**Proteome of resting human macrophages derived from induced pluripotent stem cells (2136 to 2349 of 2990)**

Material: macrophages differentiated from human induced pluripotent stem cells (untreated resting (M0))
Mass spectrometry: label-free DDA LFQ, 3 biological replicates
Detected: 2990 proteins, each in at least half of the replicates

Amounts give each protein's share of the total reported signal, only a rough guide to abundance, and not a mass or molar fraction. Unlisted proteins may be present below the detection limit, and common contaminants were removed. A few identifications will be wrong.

EIF2AK2: 24 ppm; SPG7: 24 ppm; MRPL38: 24 ppm; GUK1: 24 ppm; MYH10: 24 ppm; TAX1BP3: 24 ppm; BRCC3: 24 ppm; CNOT1: 24 ppm; HPCAL1/HPCA: 24 ppm; VTA1: 24 ppm; FNBP1: 24 ppm; TIAL1/TIA1: 24 ppm; UBE2Z: 24 ppm; TRNT1: 24 ppm; EXOC1: 24 ppm; C2CD5: 24 ppm; TKT: 24 ppm; EMC3: 24 ppm; CARS2: 24 ppm; CPNE2: 24 ppm; CERT1: 24 ppm; LPXN: 24 ppm; TCF25: 24 ppm; WDR82: 24 ppm; SH3PXD2B: 24 ppm; GIT1: 24 ppm; UNC45A: 24 ppm; FN3KRP: 23 ppm; MX1: 23 ppm; GMPPA: 23 ppm.
ATAD1: 23 ppm; BRI3BP: 23 ppm; UBA5: 23 ppm; RBM17: 23 ppm; IGBP1: 23 ppm; SAMSN1: 23 ppm; TTN: 23 ppm; CYP20A1: 23 ppm; MRPL57: 23 ppm; CRYZL1: 23 ppm; PPME1: 23 ppm; HERC4: 23 ppm; CPSF7: 23 ppm; RAB34: 23 ppm; PLS3: 23 ppm; COMMD3: 23 ppm; PRPF4: 23 ppm; SNU13: 23 ppm; VPS25: 23 ppm; IREB2: 23 ppm; TMEM165: 23 ppm; PDCD5: 23 ppm; SLC38A7: 23 ppm; C1QB: 23 ppm; ABRAXAS2: 23 ppm; SRC: 23 ppm; RAE1: 23 ppm; MICOS13: 23 ppm; GIGYF2: 23 ppm; BCAT2: 22 ppm.
SELENOH: 22 ppm; VPS26C: 22 ppm; SEPHS1: 22 ppm; ANO6: 22 ppm; LGMN: 22 ppm; FAM162A: 22 ppm; DHRS11: 22 ppm; ATP6V0D2: 22 ppm; SLC1A3: 22 ppm; CDKN2AIP: 22 ppm; EIF2B4: 22 ppm; MRPL47: 22 ppm; VPS33B: 22 ppm; SDF4: 22 ppm; P4HA2: 22 ppm; SLC15A4: 22 ppm; GAR1: 22 ppm; UCHL5: 22 ppm; CDK11A/CDK11B: 22 ppm; ISYNA1: 22 ppm; PRPF31: 22 ppm; PSEN2: 22 ppm; NAE1: 22 ppm; BAG6: 22 ppm; MRPL2: 22 ppm; VPS26B: 22 ppm; DYNC1LI2: 22 ppm; SCYL1: 22 ppm; SERINC1: 22 ppm; NUFIP2: 22 ppm.
MGAT1: 22 ppm; MRPS27: 22 ppm; PIK3C3: 21 ppm; ALG1: 21 ppm; PRKAB1: 21 ppm; RBM4/RBM4B: 21 ppm; THEMIS2: 21 ppm; METAP1: 21 ppm; HK2: 21 ppm; EHBP1L1: 21 ppm; HS2ST1: 21 ppm; RTN4IP1: 21 ppm; RPRD1B: 21 ppm; TBC1D15: 21 ppm; WIPI2: 21 ppm; GRK2: 21 ppm; MRPS5: 21 ppm; S100B: 21 ppm; SLC12A9: 21 ppm; TBCA: 21 ppm; CTPS1: 21 ppm; ABCB10: 21 ppm; GRPEL1: 21 ppm; TIMM50: 21 ppm; DRG2: 21 ppm; POLDIP3: 21 ppm; APOD: 21 ppm; HMOX1: 21 ppm; PRPF40A: 20 ppm; UBXN4: 20 ppm.
PPP6R1: 20 ppm; RABL6: 20 ppm; TMEM192: 20 ppm; CRTAP: 20 ppm; GNL1: 20 ppm; OSBPL11: 20 ppm; UBE2J1: 20 ppm; ALG2: 20 ppm; CBR3: 20 ppm; ARHGAP9: 20 ppm; PTRH2: 20 ppm; MRPS35: 20 ppm; NAPG: 20 ppm; PREB: 20 ppm; TREM2: 20 ppm; TACC1: 20 ppm; WDR11: 20 ppm; MRPL39: 20 ppm; ATOX1: 20 ppm; ACBD5: 20 ppm; NHLRC2: 20 ppm; CCRL2: 20 ppm; GBF1: 20 ppm; MECP2: 20 ppm; GAK: 20 ppm; TRMT10C: 20 ppm; WDR77: 20 ppm; NCF1/NCF1B/NCF1C: 20 ppm; MRPL44: 20 ppm; GFUS: 20 ppm.
NUP54: 19 ppm; PLCB3: 19 ppm; FAM114A2: 19 ppm; HDHD2: 19 ppm; AASDHPPT: 19 ppm; CASP7: 19 ppm; PHF5A: 19 ppm; SPRYD7: 19 ppm; COMMD2: 19 ppm; WASHC3: 19 ppm; SIRT2: 19 ppm; CHMP5: 19 ppm; TP53RK: 19 ppm; OXCT1: 19 ppm; PES1: 19 ppm; RANBP3: 19 ppm; LSM14A: 19 ppm; TSPO: 19 ppm; MRPL15: 19 ppm; MRPL3: 19 ppm; NUCB2: 19 ppm; PRG2: 19 ppm; DRG1: 19 ppm; MRPS9: 19 ppm; FTSJ3: 19 ppm; DUSP23: 19 ppm; PUS1: 19 ppm; USP10: 19 ppm; SIAE: 19 ppm; LNPK: 19 ppm.
MRPL41: 19 ppm; MRPS18B: 19 ppm; WDR18: 19 ppm; HCCS: 19 ppm; SEC24A: 19 ppm; COQ9: 19 ppm; ATP6AP2: 19 ppm; TMEM65: 18 ppm; EIF1/EIF1B: 18 ppm; SLC27A1: 18 ppm; GGT1/GGT2P/GGT3P: 18 ppm; DNAH5: 18 ppm; MAN2B2: 18 ppm; SLC6A6: 18 ppm; IMPACT: 18 ppm; BPNT2: 18 ppm; POFUT1: 18 ppm; VCPIP1: 18 ppm; CASP8: 18 ppm; ADAM9: 18 ppm; RGCC: 18 ppm; LYAR: 18 ppm; CLN6: 18 ppm; KPNA2: 18 ppm; SMARCC2: 18 ppm; TSG101: 18 ppm; CCDC50: 18 ppm; CARHSP1: 18 ppm; RETSAT: 18 ppm; SEC24D: 18 ppm.
CPQ: 18 ppm; MAP2K3: 18 ppm; DNAJC9: 18 ppm; HEBP2: 18 ppm.